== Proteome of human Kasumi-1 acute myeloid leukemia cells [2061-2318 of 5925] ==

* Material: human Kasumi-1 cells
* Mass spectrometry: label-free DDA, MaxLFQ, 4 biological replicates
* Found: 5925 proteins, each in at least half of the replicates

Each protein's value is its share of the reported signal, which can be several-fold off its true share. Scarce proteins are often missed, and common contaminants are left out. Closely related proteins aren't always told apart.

Rank,Gene,Amount (ppm),Found in
2061,CEP131,65,4/4
2062,TFG,65,4/4
2063,ANKHD1,65,4/4
2064,MOV10,65,4/4
2065,TST,65,4/4
2066,PDHX,65,4/4
2067,GALNT7,65,4/4
2068,TRMT1,65,4/4
2069,GEMIN4,64,4/4
2070,KRR1,64,4/4
2071,SNRPF,64,3/4
2072,PAF1,64,4/4
2073,DAGLB,64,4/4
2074,MAP2K1,64,4/4
2075,ATG3,64,4/4
2076,SAMHD1,64,4/4
2077,PEX14,64,4/4
2078,PRPS2,64,4/4
2079,DCAF7,64,4/4
2080,ESF1,64,4/4
2081,H0YIV9,64,4/4
2082,UBE2C,64,4/4
2083,NIP7,64,4/4
2084,SH3KBP1,64,4/4
2085,MIX23,64,4/4
2086,POLR1B,64,4/4
2087,NADK2,64,4/4
2088,LYN,64,4/4
2089,EML3,64,4/4
2090,RPRD1B,64,4/4
2091,EXOSC4,64,4/4
2092,RBM22,64,4/4
2093,RBM26,64,4/4
2094,DCAF13,63,4/4
2095,GNS,63,4/4
2096,NUDCD2,63,4/4
2097,DCTPP1,63,4/4
2098,GTF2F1,63,4/4
2099,RANBP3,63,4/4
2100,OSGEP,63,4/4
2101,VPS4A,63,4/4
2102,SEH1L,63,4/4
2103,NENF,63,4/4
2104,ENOPH1,63,4/4
2105,REPS1,63,4/4
2106,ISOC1,63,4/4
2107,CDKN2AIP,63,4/4
2108,GTPBP1,63,4/4
2109,STIM1,63,4/4
2110,STRBP,62,4/4
2111,WDR75,62,4/4
2112,MAPKAPK2,62,4/4
2113,ARHGAP25,62,4/4
2114,YME1L1,62,4/4
2115,QDPR,62,4/4
2116,TSR1,62,4/4
2117,GSDMD,62,4/4
2118,NOP9,62,4/4
2119,NOL11,62,4/4
2120,TERF2IP,62,4/4
2121,STAU1,62,4/4
2122,SPOUT1,62,4/4
2123,ZC3H14,62,4/4
2124,SCYL1,62,4/4
2125,BRD3,62,4/4
2126,HPDL,62,4/4
2127,INTS1,62,4/4
2128,CRTAP,62,4/4
2129,MAPKAPK3,61,4/4
2130,RLIG1,61,4/4
2131,DHX16,61,4/4
2132,POLR2C,61,4/4
2133,RBM6,61,4/4
2134,NIBAN1,61,4/4
2135,MORF4L1,61,4/4
2136,CMBL,61,4/4
2137,WNK1,61,4/4
2138,PPP1R14B,61,4/4
2139,BPNT1,61,4/4
2140,ECI1,61,4/4
2141,MCFD2,61,4/4
2142,UTP4,60,4/4
2143,METTL13,60,4/4
2144,PIK3R4,60,4/4
2145,PTMS,60,4/4
2146,GLRX5,60,4/4
2147,UFD1,60,4/4
2148,PIGS,60,4/4
2149,PPP4R3A,60,4/4
2150,PPP1R10,60,4/4
2151,TMCO1,60,4/4
2152,PI4KA,60,4/4
2153,RTF1,60,4/4
2154,PDCL3,60,4/4
2155,IMPDH1,60,4/4
2156,ISG20L2,60,4/4
2157,PPP1R18,60,4/4
2158,ABCF3,60,4/4
2159,HEATR3,60,4/4
2160,PTDSS1,60,4/4
2161,ADA,60,4/4
2162,CERS2,60,4/4
2163,HPCAL1,60,4/4
2164,PIEZO1,60,4/4
2165,GNA13,59,4/4
2166,TRIM65,59,4/4
2167,CASP2,59,4/4
2168,EDC3,59,4/4
2169,SSU72,59,4/4
2170,MPP1,59,4/4
2171,PLCB3,59,4/4
2172,CUTA,59,4/4
2173,ZCCHC8,59,4/4
2174,NOP53,59,4/4
2175,TELO2,59,4/4
2176,PRKCA,59,4/4
2177,DPM1,59,4/4
2178,CARS2,59,4/4
2179,KYAT3,59,4/4
2180,COASY,59,4/4
2181,SNAP23,59,4/4
2182,COA7,59,4/4
2183,MORC3,59,4/4
2184,GATAD2B,59,4/4
2185,MAVS,59,4/4
2186,GFUS,58,4/4
2187,SEL1L,58,4/4
2188,POLD2,58,4/4
2189,MARCKSL1,58,4/4
2190,WDR46,58,4/4
2191,PUM1,58,4/4
2192,POGZ,58,4/4
2193,TIMM9,58,4/4
2194,PIGT,57,4/4
2195,CHMP1A,57,4/4
2196,SKIC2,57,4/4
2197,WRNIP1,57,4/4
2198,AK6,57,4/4
2199,UQCR10,57,4/4
2200,PPIE,57,4/4
2201,DHCR7,57,4/4
2202,GPHN,57,4/4
2203,MRPL37,57,4/4
2204,RNPS1,57,4/4
2205,NT5DC1,57,4/4
2206,SLC2A3/SLC2A14,57,4/4
2207,DDRGK1,57,4/4
2208,RBM12B,57,4/4
2209,TARS2,57,4/4
2210,GOLGA2,57,4/4
2211,GTF3C1,57,4/4
2212,SYNGR2,57,4/4
2213,DNPH1,57,4/4
2214,DOCK7,57,4/4
2215,GNL1,57,4/4
2216,PTEN,57,4/4
2217,NDUFS6,57,4/4
2218,NUFIP2,57,4/4
2219,USP48,57,4/4
2220,MRPS34,57,4/4
2221,NELFCD,57,4/4
2222,TBL2,57,4/4
2223,HSDL2,56,4/4
2224,METTL3,56,4/4
2225,SPCS3,56,4/4
2226,CTSA,56,4/4
2227,ZC3H18,56,4/4
2228,NCOR1,56,4/4
2229,CD2AP,56,4/4
2230,GMIP,56,4/4
2231,UBR7,56,4/4
2232,UTRN,56,4/4
2233,FCGRT,56,4/4
2234,CDK5RAP3,56,4/4
2235,CMSS1,56,4/4
2236,IDH3G,56,4/4
2237,SLC25A11,56,4/4
2238,LARS2,56,4/4
2239,LAMTOR1,56,4/4
2240,SBDS,56,4/4
2241,ILVBL,56,4/4
2242,GLA,56,4/4
2243,PTPN23,56,4/4
2244,INTS13,56,4/4
2245,ATP6V1G1,56,4/4
2246,RRP8,56,4/4
2247,DYNLRB1,56,4/4
2248,ATP2B4,56,4/4
2249,NEDD4,56,4/4
2250,RAB1B,56,4/4
2251,NAPRT,55,4/4
2252,UGDH,55,4/4
2253,ACBD3,55,4/4
2254,F11R,55,4/4
2255,UAP1,55,4/4
2256,NSUN5,55,4/4
2257,KIF15,55,4/4
2258,CCDC86,55,4/4
2259,DNPEP,55,4/4
2260,EFL1,55,4/4
2261,NFS1,55,4/4
2262,KPNA6,55,4/4
2263,MRPS16,55,4/4
2264,RRP7A,55,4/4
2265,TATDN1,55,4/4
2266,ASAH1,55,4/4
2267,UBE2Z,55,4/4
2268,TBC1D5,55,4/4
2269,CYP51A1,55,4/4
2270,ATP6V1H,54,4/4
2271,NLN,54,4/4
2272,VPS16,54,4/4
2273,KIF4A,54,4/4
2274,PPP1R7,54,4/4
2275,FAF1,54,4/4
2276,ERCC2,54,4/4
2277,COPS5,54,4/4
2278,DIABLO,54,4/4
2279,DENND3,54,4/4
2280,COPZ1,54,4/4
2281,CUL5,54,4/4
2282,ADA2,54,4/4
2283,NUP35,54,4/4
2284,RHEB,54,4/4
2285,FOXK1,54,4/4
2286,SRGAP2,54,4/4
2287,KMT2C,54,3/4
2288,DSC2,53,4/4
2289,DDX51,53,4/4
2290,IREB2,53,4/4
2291,KRI1,53,4/4
2292,DNMT3A,53,4/4
2293,VPS13A,53,4/4
2294,LCLAT1,53,4/4
2295,NDUFA13,53,4/4
2296,ENY2,53,4/4
2297,PRPF38B,53,4/4
2298,ZNRD2,53,4/4
2299,NSA2,53,4/4
2300,ARHGAP17,53,4/4
2301,RPTOR,53,4/4
2302,SPN,53,4/4
2303,RSF1,53,4/4
2304,NBAS,53,4/4
2305,THOC7,53,4/4
2306,PRKAA1,53,4/4
2307,CUX1,53,4/4
2308,CUL3,53,4/4
2309,VTA1,53,4/4
2310,CLTB,53,4/4
2311,SPR,53,4/4
2312,CRNKL1,53,4/4
2313,SMARCB1,53,4/4
2314,YTHDC1,53,4/4
2315,ASPSCR1,53,4/4
2316,PHF3,53,4/4
2317,URB2,53,4/4
2318,GBA1,52,4/4